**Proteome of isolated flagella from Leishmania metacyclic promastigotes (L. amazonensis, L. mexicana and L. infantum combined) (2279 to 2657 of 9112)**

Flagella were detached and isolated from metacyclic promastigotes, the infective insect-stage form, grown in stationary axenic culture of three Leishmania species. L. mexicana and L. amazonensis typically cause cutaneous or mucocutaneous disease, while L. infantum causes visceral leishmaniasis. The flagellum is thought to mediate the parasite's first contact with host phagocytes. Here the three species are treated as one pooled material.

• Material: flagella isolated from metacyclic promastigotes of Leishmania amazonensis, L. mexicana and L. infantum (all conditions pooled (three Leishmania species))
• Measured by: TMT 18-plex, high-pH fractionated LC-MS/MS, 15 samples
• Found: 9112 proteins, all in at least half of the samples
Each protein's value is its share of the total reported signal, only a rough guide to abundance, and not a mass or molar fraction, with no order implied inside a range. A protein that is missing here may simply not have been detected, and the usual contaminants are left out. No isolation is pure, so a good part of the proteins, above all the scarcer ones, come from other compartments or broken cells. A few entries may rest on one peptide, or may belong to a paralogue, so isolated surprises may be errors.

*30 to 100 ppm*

| Symbol | Protein |
| --- | --- |
| 108 |  |
| 123 |  |
| 172 |  |
| A0A5B8YYT0 | Phosphoglucomutase |
| ARL-3A | ADP-ribosylation factor-like 3A |
| CD | Putative cysteine desulfhydrase |
| CGC20_0605 | AMP-activated protein kinase, gamma regulatory subunit |
| CGC20_0820 | 60S ribosomal protein L30 |
| CGC20_10250 | MYND finger family protein |
| CGC20_10510 | Uncharacterized protein |
| CGC20_11830 | Mitochondrial_SSU_ribosomal_protein_putative/Gene DB:LmjF.24.0830 |
| CGC20_12760 | SelR domain family protein |
| CGC20_15830 | Putative integral membrane protein |
| CGC20_16900 | Phospholipid-transporting ATPase |
| CGC20_18420 | RING-type E3 ubiquitin transferase |
| CGC20_19095 | Centrin, putative |
| CGC20_20285 | NADAR domain-containing protein |
| CGC20_20595 | Uncharacterized protein |
| CGC20_2245 | Gamma-soluble NSF attachment protein |
| CGC20_22505 | PCI domain family protein |
| CGC20_24465 | very-long-chain (3R)-3-hydroxyacyl-CoA dehydratase |
| CGC20_25990 | Plastid-encoded RNA polymerase subunit alpha |
| CGC20_2705 | Aldehyde reductase, putative |
| CGC20_27325 | Cytochrome C oxidase copper chaperone (COX17) family protein |
| CGC20_31460 | Calpain-like_cysteine_peptidase_Clan_CA_family_C2 /GeneDB:LmjF.20.1220 |
| CGC20_31685 | Hypothetical_protein_conserved |
| CGC20_32120 | Protein kinase domain family protein |
| CGC20_33090 | Uncharacterized protein |
| CGC20_34180 | Paraflagellar_Rod_Proteome_Component_9_putative/G eneDB:LmjF.32.1680 |
| CGC20_34220 | Uncharacterized protein |
| CGC20_3710 | Uncharacterized protein |
| CGC20_38220 | tyrosine--tRNA ligase |
| CGC20_38925 | Bifunctional helicase and thymine dioxygenase JBP2 |
| CGC20_5260 | U-box domain-containing protein |
| CGC20_7160 | DREV methyltransferase family protein |
| CGC20_7565 | Exonuclease family protein |
| CGC20_7935 | Uncharacterized protein |
| CGC20_7955 | Uncharacterized protein |
| CGC20_8325 | Hypothetical_protein_conserved |
| CGC20_8815 | 4-coumarate:coa ligase-like protein |
| CGC21_10140 | Serine/threonine-protein phosphatase 2A activator |
| CGC21_11395 | Uncharacterized protein |
| CGC21_14750 | Hypothetical_protein |
| CGC21_14960 | Uncharacterized protein |
| CGC21_15470 | NUP50 (Nucleoporin 50 kDa) family protein |
| CGC21_17635 | mannose-1-phosphate guanylyltransferase |
| CGC21_19680 | Histone chaperone Rttp106-like family protein |
| CGC21_21695 | Uncharacterized protein |
| CGC21_21820 | Rad50 family protein |
| CGC21_26990 | Uncharacterized protein |
| CGC21_28850 | Uncharacterized protein |
| CGC21_28980 | CHORD, putative |
| CGC21_3090 | Mannosyltransferase protein family protein |
| CGC21_31325 | Flap endonuclease 1 |
| CGC21_32670 | Prefoldin, alpha subunit |
| CGC21_32755 | Putative tRNA binding domain family protein |
| CGC21_37555 | Nuclear pore complex protein |
| CGC21_5210 | Phosphodiesterase |
| CGC21_6235 | threonine--tRNA ligase |
| CGC21_7470 | HECT-domain (Ubiquitin-transferase) family protein |
| CGC21_9720 | Hypothetical_protein_conserved |
| CUR178_00047 | Cytochrome-c oxidase |
| CUR178_01590 | EF-hand domain-containing protein |
| CUR178_01867 | guanylate kinase |
| CUR178_06752 | Uncharacterized protein |
| CYP11 | Peptidyl-prolyl cis-trans isomerase |
| CYP5 | Peptidyl-prolyl cis-trans isomerase |
| CYP8 | Putative cyclophilin 8 |
| D0EG00 | DNA topoisomerase |
| G9JM00 | Ribose 5-phosphate isomerase B |
| GH5_00430 | Adenosylhomocysteinase |
| GH5_03768 | fumarate hydratase |
| iunh | Inosine-uridine preferring nucleoside hydrolase |
| JIQ42_04690 | Dynein intermediate-chain-like protein |
| k9 | K9 |
| KMP-11 | Kinetoplastid membrane protein 11 |
| LDBPK_041210 | tRNA nucleotidyltransferase, putative |
| LDBPK_181400 | Pumilio protein 2, putative |
| LDBPK_301970 | C2H2 type zinc-finger (2 copies), putative |
| LDBPK_302560 | ADF-H domain-containing protein |
| LdCL_310024200 | Uncharacterized protein |
| LdCL_360012700 | Mitogen-activated protein kinase |
| LDHU3_17.0510 | Kinesin_motor_domain_containing_protein_putative/ Pfam:PF00225 |
| LDHU3_23.1570 | Hypothetical_protein_conserved |
| LDHU3_27.1840 | Ubiquitin carboxyl-terminal hydrolase |
| LDHU3_32.2870 | R-SNARE_protein_putative/GeneDB:LmjF.32.2160 |
| LDHU3_34.6450 | H/ACA ribonucleoprotein complex subunit |
| LgM4147LRVhigh.15.00540.00720 | Ribosomal protein S6, putative,NPH2/RS6-like protein |
| LiL10 | Putative ribosomal protein L10 |
| LINF_010005400 | propionyl-CoA carboxylase |
| LINF_090015700 | Translation-associated_element_2_-__putative |
| LINF_100011800 | Glycerol-3-phosphate dehydrogenase |
| LINF_140009200 | Hypothetical_protein_-_conserved |
| LINF_150008400 | Inhibitor_of_serine_peptidase_(ISP)_-_putative |
| LINF_150012100 | Tb-292_membrane_associated_protein-like_protein |
| LINF_150012500 | Ecotin_-_putative |
| LINF_180022100 | Hypothetical_protein_-_conserved |
| LINF_190016600 | Proteasome_regulatory_non-ATP-ase_subunit_9_-_putative |
| LINF_210005500 | Hypothetical_protein_-_conserved |
| LINF_270008000 | Acyl carrier protein |
| LINF_280011900 | Ankyrin_repeats_(Many_copies)/Ankyrin_repeats_(3_ copies)/Ankyrin_repeat_-_putative |
| LINF_280014600 | Hypothetical_protein_-_conserved |
| LINF_290019600 | Amastin_surface_glycoprotein_-_putative |
| LINF_310017800 | Monoglyceride_lipase_-_putative |
| LINF_310026700 | Peptidase_m20/m25/m40_family-like_protein |
| LINF_330024000 | Ribulose-phosphate 3-epimerase |
| LINF_330039100 | Hypothetical_protein_-_conserved |
| LINF_340020200 | Hypothetical_protein_-_conserved |
| LINF_340020700 | Hypothetical_protein_-_conserved |
| LINF_350022600 | Proteasome_complex_subunit_Rpn13_ubiquitin_receptor_-_putative |
| LINF_350025900 | Calcium_motive_p-type_ATPase_-_putative |
| LINF_350052700 | PACRGB |
| LINF_350055000 | Zinc_finger_protein_family_member_-_putative |
| LINF_360032500 | Nuclear pore protein |
| LINF_360048600 | Hypothetical_protein_-_conserved |
| LINF_360061900 | Glycosyl_hydrolase_-_putative |
| LINF_360076900 | Hypothetical_protein_-_conserved |
| LINJ.12.0850 | Arginine N-methyltransferase-like protein |
| LINJ_03_0670 | Uncharacterized protein |
| LINJ_05_0460 | Nucleolar GTP-binding protein 2 |
| LINJ_14_0240 | Uncharacterized protein |
| LINJ_14_0970 | Glutathione synthetase |
| LINJ_16_1420 | DNA-directed RNA polymerase |
| LINJ_16_1550 | Putative kinesin |
| LINJ_17_0010 | Uncharacterized protein |
| LINJ_19_1010 | phenylalanine--tRNA ligase |
| LINJ_22_0013 | GMP synthase (glutamine-hydrolyzing) |
| LINJ_22_0610 | Uncharacterized protein |
| LINJ_26_1200 | Uncharacterized protein |
| LINJ_26_2730 | 6-phosphogluconolactonase |
| LINJ_28_1720 | Uncharacterized protein |
| LINJ_28_2040 | Uncharacterized protein |
| LINJ_28_2120 | Uncharacterized protein |
| LINJ_29_2550 | Phosphodiesterase |
| LINJ_29_2670 | Uncharacterized protein |
| LINJ_31_1740 | Cullin family profile domain-containing protein |
| LINJ_33_0600 | Uncharacterized protein |
| LINJ_34_1260 | Uncharacterized protein |
| LINJ_34_2400 | Flagellar attachment zone protein 1 conserved domain-containing protein |
| LINJ_34_3140 | Uncharacterized protein |
| LINJ_34_3420 | Uncharacterized protein |
| LINJ_35_0050 | 3-methyl-2-oxobutanoate dehydrogenase (2-methylpropanoyl-transferring) |
| LINJ_35_3990 | Uncharacterized protein |
| LINJ_36_1530 | Uncharacterized protein |
| LINJ_36_5330 | Uncharacterized protein |
| LMJF_03_0130 | Putative acetyltransferase |
| LMJF_12_0250 | cysteine--tRNA ligase |
| LMJF_19_1550 | Dynein axonemal assembly factor 10 |
| LMJF_22_0770 | Putative NADH-cytochrome b5 reductase |
| LMJF_26_1950 | Putative mitotubule-associated protein Gb4 |
| LMJF_27_0510 | Putative calpain-like cysteine peptidase |
| LMJF_30_3640 | Dynein regulatory complex subunit 3 |
| LMJF_35_2010 | 40S ribosomal protein S6 |
| LMXM_01_0210 | Smr domain-containing protein |
| LMXM_01_0380 | Dymeclin |
| LMXM_01_0570 | Sidoreflexin |
| LMXM_01_0640 | HSP70-like protein |
| LMXM_02_0290 | Protein kinase domain-containing protein |
| LMXM_03_0540 | Putative 26S protease regulatory subunit |
| LMXM_03_0930 | Amidohydrolase 3 domain-containing protein |
| LMXM_04_0060 | DNA topoisomerase type IB small subunit |
| LMXM_04_0240 | GRAM domain-containing protein |
| LMXM_04_0800 | Kinesin |
| LMXM_05_0380 | Putative microtubule-associated protein |
| LMXM_05_0500 | ATP synthase subunit alpha, mitochondrial |
| LMXM_05_0780 | Uncharacterized protein |
| LMXM_06_0650 | Putative lanosterol synthase |
| LMXM_06_0730 | Threonine ammonia-lyase |
| LMXM_07_0080 | Putative Golgi/lysosome glycoprotein |
| LMXM_07_1130 | EF-hand domain-containing protein |
| LMXM_07_1140 | peptide-methionine (S)-S-oxide reductase |
| LMXM_07_1150 | Chorein N-terminal domain-containing protein |
| LMXM_08_0480 | STI1 domain-containing protein |
| LMXM_08_1225 | Uncharacterized protein |
| LMXM_08_29_0320 | STI1 domain-containing protein |
| LMXM_08_29_0600 | NF-X1-type domain-containing protein |
| LMXM_08_29_0740 | Peroxin-7 |
| LMXM_08_29_1450 | 1-phosphatidylinositol 4-kinase |
| LMXM_08_29_1600 | Transmembrane 9 superfamily member |
| LMXM_08_29_1700 | MORN repeat-containing protein |
| LMXM_08_29_1960 | Putative fumarate hydratase |
| LMXM_08_29_2060 | Importin N-terminal domain-containing protein |
| LMXM_08_29_2140 | C-8 sterol isomerase-like protein |
| LMXM_08_29_2280 | Phospholipid/glycerol acyltransferase domain-containing protein |
| LMXM_08_29_2410 | Phospholipid/glycerol acyltransferase domain-containing protein |
| LMXM_08_29_2590 | Doublecortin domain-containing protein |
| LMXM_09_0010 | Uncharacterized protein |
| LMXM_09_0070 | RNA helicase |
| LMXM_09_0520 | Uncharacterized protein |
| LMXM_09_1090 | protein-synthesizing GTPase |
| LMXM_09_1420 | Uncharacterized protein |
| LMXM_10_0195 | Uncharacterized protein |
| LMXM_10_0290 | Isocitrate dehydrogenase |
| LMXM_10_0420 | Dihydroxyacetone kinase 1-like protein |
| LMXM_10_0590 | EF-hand domain-containing protein |
| LMXM_11_0470 | Putative pumilio-repeat, RNA-binding protein |
| LMXM_11_1250 | Putative ATP-binding cassette protein subfamily A, member 4 |
| LMXM_12_0030 | Proteasome subunit beta |
| LMXM_12_0350 | NOT2/NOT3/NOT5 C-terminal domain-containing protein |
| LMXM_12_0990 | Putative surface antigen protein |
| LMXM_13_1580 | Ubiquitin-conjugating enzyme-like protein |
| LMXM_14_0391 | MATH domain-containing protein |
| LMXM_14_0820 | Cilia- and flagella-associated protein 263 |
| LMXM_14_0910 | Glutathione synthetase |
| LMXM_14_0930 | Putative immunodominant antigen (Tc40 antigen-like) |
| LMXM_14_1330 | J domain-containing protein |
| LMXM_15_1320 | MIF4G domain-containing protein |
| LMXM_16_0230 | Protein tyrosine phosphatase-like protein |
| LMXM_16_1050 | Stealth protein CR3 conserved region 3 domain-containing protein |
| LMXM_16_1230 | Uncharacterized protein |
| LMXM_17_0130 | Thioredoxin domain-containing protein |
| LMXM_17_0235 | adenylate cyclase |
| LMXM_17_0800 | Kinesin-like protein |
| LMXM_17_1390 | Inositol-1-monophosphatase |
| LMXM_18_0070 | C2HC/C3H-type domain-containing protein |
| LMXM_18_0090 | Glucosidase II subunit alpha |
| LMXM_18_1380 | Putative pyruvate dehydrogenase E1 component alpha subunit |
| LMXM_19_0180 | Putative mitogen activated protein kinase |
| LMXM_19_0280 | Putative sarcoplasmic reticulum glycoprotein |
| LMXM_19_0370 | Uncharacterized protein |
| LMXM_19_0500 | Enkurin domain-containing protein |
| LMXM_19_0995 | 4-coumarate:coa ligase-like protein |
| LMXM_19_1380 | Putative cation transporter |
| LMXM_20_0080 | Uncharacterized protein |
| LMXM_20_0540 | RWD domain-containing protein |
| LMXM_20_0700 | Uncharacterized protein |
| LMXM_21_0430 | NTF2 domain-containing protein |
| LMXM_21_0825 | Plectin |
| LMXM_21_1290 | Putative vesicule-associated membrane protein |
| LMXM_21_1780 | 40S ribosomal protein S6 |
| LMXM_22_0080 | Putative heat shock protein DNAJ |
| LMXM_22_0360 | Uncharacterized protein |
| LMXM_22_0440 | EF-hand domain-containing protein |
| LMXM_22_0780 | NADH-cytochrome b5 reductase |
| LMXM_22_1110 | Putative dynein heavy chain, cytosolic |
| LMXM_22_1170 | Protein kinase domain-containing protein |
| LMXM_23_0010 | CST complex subunit CTC1 |
| LMXM_23_0160 | Cyclic nucleotide-binding domain-containing protein |
| LMXM_24_0130 | Guanine nucleotide-binding protein beta subunit-like protein (G-protein (Beta)-like protein) (Beta transducin-like protein) |
| LMXM_24_0300 | E3 ubiquitin-protein ligase listerin |
| LMXM_24_0320 | fumarate hydratase |
| LMXM_24_1710 | Putative ubiquitin-conjugating enzyme e2 |
| LMXM_24_1840 | Putative lysophospholipase |
| LMXM_25_0260 | Dynein light chain |
| LMXM_25_0290 | RRM domain-containing protein |
| LMXM_25_0410 | SUI1 domain-containing protein |
| LMXM_25_1270 | BSD domain-containing protein |
| LMXM_25_1790 | Peptidase C51 domain-containing protein |
| LMXM_25_2130 | Succinate--CoA ligase |
| LMXM_26_1290 | JmjC domain-containing protein |
| LMXM_26_2170 | Uncharacterized protein |
| LMXM_26_2370 | HECT domain-containing protein |
| LMXM_26_2490 | GRIP domain-containing protein |
| LMXM_27_0090 | Cytochrome p450-like protein |
| LMXM_27_0650 | Transmembrane protein |
| LMXM_27_1800 | Protein kinase-like protein |
| LMXM_27_1980 | Putative rRNA methyltransferase |
| LMXM_27_2100 | Putative RNA-binding protein |
| LMXM_27_2210 | protein-tyrosine-phosphatase |
| LMXM_27_2300 | Transcription elongation regulator-like protein |
| LMXM_27_2360 | Uncharacterized protein |
| LMXM_27_2390 | RNA polymerase II-associated protein 3 |
| LMXM_28_0240 | Glycerol-3-phosphate dehydrogenase |
| LMXM_28_0510 | Uncharacterized protein |
| LMXM_28_0710 | EF-hand domain-containing protein |
| LMXM_28_1280 | phenylalanine 4-monooxygenase |
| LMXM_28_1860 | Uncharacterized protein |
| LMXM_28_2070 | Threonylcarbamoyl-AMP synthase |
| LMXM_28_2120 | Putative cullin 2 |
| LMXM_28_2130 | Dynein light chain |
| LMXM_28_2200 | Mannosyl-oligosaccharide glucosidase |
| LMXM_28_2280 | DNA topoisomerase 2 |
| LMXM_28_2920 | Telomeric single stranded DNA binding POT1/Cdc13 domain-containing protein |
| LMXM_29_0020 | Peptidyl-prolyl cis-trans isomerase |
| LMXM_29_0510 | Leucine-rich repeat protein (LRRP) |
| LMXM_29_0590 | Uncharacterized protein |
| LMXM_29_0870 | Amastin-like surface protein-like protein |
| LMXM_29_1360 | non-specific serine/threonine protein kinase |
| LMXM_29_1680 | CRAL-TRIO domain-containing protein |
| LMXM_29_2350 | sphinganine-1-phosphate aldolase |
| LMXM_29_3130 | valine--tRNA ligase |
| LMXM_29_3410 | Peroxin-7 |
| LMXM_29_3450 | Uncharacterized protein |
| LMXM_30_0190 | Putative nucleolar protein |
| LMXM_30_0200 | NLE domain-containing protein |
| LMXM_30_0560 | Mevalonate kinase |
| LMXM_30_0860 | Putative ras-like small GTPases |
| LMXM_30_1100 | Cilia- and flagella-associated protein 300 |
| LMXM_30_2150 | Prostaglandin f2-alpha synthase |
| LMXM_30_2350 | Symplekin C-terminal domain-containing protein |
| LMXM_30_2560 | Uncharacterized protein |
| LMXM_30_2580 | Ubiquinol-cytochrome-c reductase-like protein |
| LMXM_30_3160 | non-specific serine/threonine protein kinase |
| LMXM_31_0630 | AMMECR1 domain-containing protein |
| LMXM_31_0750 | Putative RNA binding protein |
| LMXM_31_1180 | Uncharacterized protein |
| LMXM_31_1340 | Cleavage and polyadenylation specificity factor-like protein |
| LMXM_31_1610 | NYN domain-containing protein |
| LMXM_31_1780 | Uncharacterized protein |
| LMXM_31_2600 | Uncharacterized protein |
| LMXM_31_2690 | Putative ribosomal protein L27 |
| LMXM_31_2730 | Uncharacterized protein |
| LMXM_31_3030 | Putative chaperone protein DNAj |
| LMXM_31_3300 | Putative chaperone protein DNAj |
| LMXM_31_3760 | Phosphopyruvate hydratase |
| LMXM_32_0295 | Putative autophagocytosis protein |
| LMXM_32_0460 | Uncharacterized protein |
| LMXM_32_0960 | nicotinate phosphoribosyltransferase |
| LMXM_32_1180 | 33 kDa inner dynein arm light chain, axonemal,putative |
| LMXM_32_1200 | AAA+ ATPase domain-containing protein |
| LMXM_32_1880 | Uncharacterized protein |
| LMXM_32_1920 | Phosphate transport (Pho88) |
| LMXM_32_2260 | mannosyl-glycoprotein endo-beta-N-acetylglucosaminidase |
| LMXM_32_2270 | Uncharacterized protein |
| LMXM_32_2600 | Putative enoyl-CoA hydratase/Enoyl-CoA isomerase/3-hydroxyacyl-CoA dehydrogenase |
| LMXM_32_2610 | Alpha-MPP |
| LMXM_32_2770 | E2 ubiquitin-conjugating enzyme |
| LMXM_32_2810 | Transcription elongation factor-like protein |
| LMXM_32_3190 | Small nuclear ribonucleoprotein Sm D2 |
| LMXM_33_0160 | Malate dehydrogenase |
| LMXM_33_0300 | Uncharacterized protein |
| LMXM_33_0550 | Putative cysteine-leucine rich protein |
| LMXM_33_0670 | ABC transporter-like protein |
| LMXM_33_0820 | Elongation factor 1-beta |
| LMXM_33_1020 | Carnosine N-methyltransferase |
| LMXM_33_1030 | EF-hand domain-containing protein |
| LMXM_33_2270 | Dynamin-type G domain-containing protein |
| LMXM_33_2750 | Methyltransferase-like protein |
| LMXM_33_3740 | Serine palmitoyltransferase-like protein |
| LMXM_33_3780 | Phosphomannomutase-like protein |
| LMXM_33_3940 | non-specific serine/threonine protein kinase |
| LMXM_33_4030 | Geranylgeranyl transferase type-2 subunit beta |
| LMXM_33_4190 | Serine/threonine-protein phosphatase |
| LMXM_34_0130 | Putative ADP-ribosylation factor |
| LMXM_34_0200 | Uncharacterized protein |
| LMXM_34_0570 | Uncharacterized protein |
| LMXM_34_0670 | Uncharacterized protein |
| LMXM_34_0750 | Putative proteasome activator protein pa26 |
| LMXM_34_1110 | Uncharacterized protein |
| LMXM_34_1260 | AAA+ ATPase domain-containing protein |
| LMXM_34_1330 | Thioredoxin domain-containing protein |
| LMXM_34_1740 | Putative ubiquitin hydrolase (Cysteine peptidase, clan ca, family c19,putative) |
| LMXM_34_1850 | Putative COP-coated vesicle membrane protein gp25L (Putative er--golgi transport protein gp25l) |
| LMXM_34_2580 | Transmembrane protein |
| LMXM_34_3020 | 1-alkyl-2-acetylglycerophosphocholine esterase |
| LMXM_34_3310 | U2A'/phosphoprotein 32 family A C-terminal domain-containing protein |
| LMXM_34_4400 | Snf7 |
| LMXM_34_4630 | J domain-containing protein |
| LMXM_34_4880 | Uncharacterized protein |
| LMXM_36_0040 | N-acetylglucosamine-6-phosphate deacetylase-like protein |
| LMXM_36_0080 | Leucine carboxyl methyltransferase 1 |
| LMXM_36_0230 | peptidylprolyl isomerase |
| LMXM_36_0520 | Uncharacterized protein |
| LMXM_36_0560 | Uncharacterized protein |
| LMXM_36_1040 | Flagellar C1a complex subunit C1a-32 |
| LMXM_36_1500 | Uncharacterized protein |
| LMXM_36_2000 | Importin N-terminal domain-containing protein |
| LMXM_36_2180 | Protein-tyrosine phosphatase 1-like protein |
| LMXM_36_2660 | Dihydrolipoamide acetyltransferase component of pyruvate dehydrogenase complex |
| LMXM_36_3950 | Uncharacterized protein |
| LMXM_36_4010 | Uncharacterized protein |
| LMXM_36_4260 | Uncharacterized protein |
| LMXM_36_4300 | Trypanothione synthetase-like protein |
| LMXM_36_4430 | asparaginase |
| LMXM_36_4450 | Putative mitochondrial intermediate peptidase |
| LMXM_36_5880 | Putative small GTPase |
| LMXM_36_6020 | Ubiquitin thioesterase OTU |
| LMXM_36_6330 | Uncharacterized protein |
| LMXM_36_6340 | Putative ubiquitin-protein ligase |
| LMXM_36_6670 | Cytochrome b5 heme-binding domain-containing protein |
| LPMP_240040 | 60S ribosomal protein L17, putative |
| LSCM1_06292 | PCI domain-containing protein |
| LtaPh_0309200 | Uncharacterized protein |
| LtaPh_1509500 | Calmodulin-like protein |
| LtaPh_3303600 | ATP-binding cassette protein, putative |
| LtaPh_3654600 | Uncharacterized protein |
| MDH | Malate dehydrogenase |
| Q8T6M3 | Adenosine permease |
| Sir2RP1 | protein acetyllysine N-acetyltransferase |